## Arabidopsis thaliana XK2, Xylulose kinase 2

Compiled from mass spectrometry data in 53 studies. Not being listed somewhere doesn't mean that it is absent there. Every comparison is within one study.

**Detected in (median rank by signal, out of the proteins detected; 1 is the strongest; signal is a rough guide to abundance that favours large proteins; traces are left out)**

- leaf epidermis (Arabidopsis thaliana with Fusarium graminearum) | rank 420 of 3600 (1 study)
- leaf epidermis | rank 460 of 3700 (1 study)
- cell suspension culture | rank 760 of 4800 (1 study)
- seed | rank 780 of 4600 (2 studies, 770 to 800)
- cultured cells | rank 840 of 3500 (3 studies, 660 to 2100)
- mature pollen | rank 1200 of 3700 (1 study)
- rosette | rank 1300 of 3800 (3 studies, 1200 to 1900)
- seedling | rank 1400 of 4200 (18 studies, middle half 1200 to 1900)
- leaf | rank 1300 of 3000 (9 studies, middle half 1100 to 1400)
- dry seed | rank 1400 of 2800 (1 study)
- whole plant | rank 1800 of 4600 (5 studies, 840 to 4100)
- shoot | rank 2000 of 4400 (5 studies, 1400 to 2400)
- root | rank 2500 of 5700 (6 studies, 1400 to 3800)

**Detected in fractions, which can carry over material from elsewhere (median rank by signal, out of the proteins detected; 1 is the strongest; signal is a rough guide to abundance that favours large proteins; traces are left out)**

- hypocotyl, cytosol | rank 320 of 2900 (1 study)
- leaf apoplast, apoplastic fluid (Arabidopsis thaliana with Albugo laibachii) | rank 500 of 2000 (1 study)
- leaf apoplast, apoplastic fluid | rank 490 of 1800 (1 study)
- seed, monosomes | rank 1000 of 6300 (1 study)
- seed, polysomes | rank 1300 of 5300 (1 study)
- cell suspension culture, soluble fraction | rank 1500 of 6000 (1 study)

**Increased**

- roots of 11-day-old Arabidopsis thaliana seedlings; 10 mM KNO3 vs 1 mM KNO3, in Col-0 wild type: 1.5x (n=4)
- roots of 11-day-old Arabidopsis thaliana seedlings; 10 mM KNO3 vs 1 mM KNO3, in nlp7 mutant: 1.7x (n=4)
- roots of 11-day-old Arabidopsis thaliana seedlings; 10 mM KNO3 vs 1 mM KNO3, in anac mutant: 1.6x (n=3)
- seeds of Arabidopsis thaliana accession Cvi-0 vs seeds of Arabidopsis thaliana accession Col-0; Cvi-0 vs Col-0, imbibed seeds, monosomal fraction: 2x (n=3)
- Arabidopsis thaliana plants; carbon starvation vs control with carbon, in atg7 knockout: 1.5x (n=4)

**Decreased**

- seeds of Arabidopsis thaliana Col-0; 72 h vs 48 h after imbibition: 2.4x (n=3)